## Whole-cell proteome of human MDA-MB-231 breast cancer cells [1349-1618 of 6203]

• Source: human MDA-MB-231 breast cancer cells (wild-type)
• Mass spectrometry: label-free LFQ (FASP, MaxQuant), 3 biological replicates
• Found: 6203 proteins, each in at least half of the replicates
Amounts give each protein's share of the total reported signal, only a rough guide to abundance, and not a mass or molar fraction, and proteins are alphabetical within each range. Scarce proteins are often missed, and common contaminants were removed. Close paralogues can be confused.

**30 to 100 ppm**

• ABCF3
• ACADM
• ACBD3
• ACSL1
• ACSS3
• ACTL6A
• ADPRS
• AGK
• AHCYL1
• AK6
• ALCAM
• AP1B1
• AP2A2
• APLP2
• ARF6
• ARFGEF2
• ARHGAP18
• ARPC5
• ATP5ME
• ATXN10
• BCAT1
• BID
• BOP1
• BPNT1
• BTF3
• C11orf68
• C11orf98
• CAB39
• CAPZA2
• CASK
• CBX3
• CCAR1
• CD47
• CD63
• CD74
• CD9
• CDC5L
• CENPF
• CERS2
• CLPP
• CLTB
• CLUH
• COX6C
• CPPED1
• CPSF1
• CSTF2
• CSTF3
• CUL5
• CUTA
• CYB5B
• CYB5R1
• DAZAP1
• DDX27
• DERL1
• DIS3
• DNAAF5
• DNAJA2
• DNAJB11
• DNAJC7
• DNMBP
• DNPH1
• DPM1
• DUT
• DYNLL2
• EBP
• EIF2B2
• EIF2B3
• EIF2B5
• ELAC2
• EML2
• EML4
• ERLIN2
• EWSR1
• FAM114A1
• FAM3C
• FERMT2
• FHL1
• FKBP2
• FXR2
• GALE
• GAR1
• GFPT2
• GFUS
• GIPC1
• GNAI3
• GNE
• GNG5
• GNS
• GRB2
• GRHPR
• GRN
• GSTM2
• H3F3B
• H6PD
• HEATR1
• HEBP2
• HECTD1
• HGH1
• HINT2
• HLA-C
• HMGB3
• HSPBP1
• HTATIP2
• IFIT3
• ILK
• IMPA1
• ITGA1
• ITGB4
• JMJD1C
• KIFBP
• KPNA3
• KYNU
• L1CAM
• LACTB
• LCN2
• LDLR
• LNPK
• LPP
• LRPAP1
• LRRFIP1
• LSM4
• LUC7L3
• MAGED2
• MANF
• MAVS
• ME1
• MELTF
• METAP2
• MPST
• MRPL11
• MRPL43
• MRPS22
• MRPS34
• MRPS7
• MRPS9
• MRTO4
• MSH2
• MSH6
• MTHFD1L
• MYLK
• MYO6
• NAE1
• NAXE
• NDUFA10
• NDUFS2
• NEDD4
• NEMF
• NFATC2
• NHLRC2
• NUDT19
• NUP107
• NUP133
• NUP188
• NUP50
• NUP62
• NUP88
• OCIAD2
• OSBP
• PALLD
• PAPSS2
• PARVA
• PDCD6
• PDLIM4
• PDP1
• PELP1
• PES1
• PFDN1
• PGAM5
• PGRMC1
• PLCG1
• PLOD2
• PLXNB2
• PNN
• PPID
• PPP1R13L
• PPP3CA
• PPT1
• PRPF4
• PRPF6
• PRRC1
• PSMB6
• PSMB7
• PSMB8
• PTPA
• PTPRG
• PUM3
• PURA
• PYCR2
• RAB21
• RAD23A
• RAE1
• RAP1GDS1
• RBM25
• RBM4
• RCN2
• REXO2
• RHOC
• RO60
• RPL37A
• RPL38
• RPS6KA3
• RRAS
• RRS1
• RSU1
• SAE1
• SARNP
• SCAMP2
• SCCPDH
• SDAD1
• SEC11A
• SEC61B
• SF3A2
• SGTA
• SH3GL1
• SLC25A11
• SLC7A5
• SMAD3
• SMARCA4
• SNRPE
• SNX1
• SNX6
• SOAT1
• SRP9
• SRPRB
• SUMF2
• SUMO1
• SUN1
• SVIL
• SYAP1
• SYNE2
• SYNJ2
• TAF15
• TAP2
• TAPBP
• TBRG4
• TCERG1
• TMED9
• TMEM109
• TNFAIP2
• TOMM34
• TOR1AIP2
• TPM1
• TRIP6
• TRMT112
• TSNAX
• TSR1
• TUBB2B
• TUBB6
• TWF1
• TXNL1
• TYMS
• U2SURP
• UBA3
• UFD1
• UMPS
• UNC13D
• UNC45A
• UTP20
• UTRN
• VAC14
• VPS29
• WDR12
• WDR36
• XPOT
• YBX3
• YTHDF2
• ZC3HAV1
• ZFR
• ZMPSTE24
• ZPR1